## pus-1 (tRNA pseudouridine synthase), Caenorhabditis elegans

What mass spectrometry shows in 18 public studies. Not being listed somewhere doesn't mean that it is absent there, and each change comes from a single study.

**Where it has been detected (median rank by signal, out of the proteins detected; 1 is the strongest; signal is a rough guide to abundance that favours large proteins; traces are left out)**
  young adult; rank 1600 of 5200 (2 studies, 1400 to 1700)
  whole organism; rank 1800 of 4500 (5 studies, 370 to 3200)
  whole animal; rank 2100 of 4700 (4 studies, 1500 to 2500)
  larva; rank 1800 of 3300 (1 study)
  dauer larva; rank 2100 of 3100 (1 study)
  whole body; rank 2700 of 5100 (4 studies, 2100 to 3200)

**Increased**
  added Sip1 vs no added chaperone [insoluble fraction of lysate from non-synchronized hsp-17 deletion Caenorhabditis elegans heated at 37 °C]: 3.8x (n=4)
  day 15 vs day 1 of adulthood, wild type [whole adult C. elegans worms]: 1.8x (n=4)
  ncl-1 RNAi vs control RNAi at adult day 2 [whole adult Caenorhabditis elegans worms fed E. coli HT115]: 2.1x (n=5)
  ncl-1 RNAi vs control RNAi at adult day 6 [whole adult Caenorhabditis elegans worms fed E. coli HT115]: 2.2x (n=5)
  ncl-1 RNAi vs control RNAi at adult day 12 [whole adult Caenorhabditis elegans worms fed E. coli HT115]: 2.4x (n=5)
  200 µg/mL silica nanoparticles vs water mock control [whole 4-day-old adult Caenorhabditis elegans EG1285 unc-47p::GFP GABAergic reporter worms]: 2x (n=6)

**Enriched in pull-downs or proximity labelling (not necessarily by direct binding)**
  Hsp16.2 pull-down vs pre-immune serum control, at 37 °C [antiserum co-immunoprecipitations from lysate of mixed-stage Caenorhabditis elegans worms]: quantified only in Hsp16.2 37 °C (n=3)

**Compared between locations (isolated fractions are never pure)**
  gonad vs intestine, tissue pooled from five worms [Caenorhabditis elegans]: 3.9x higher (n=4)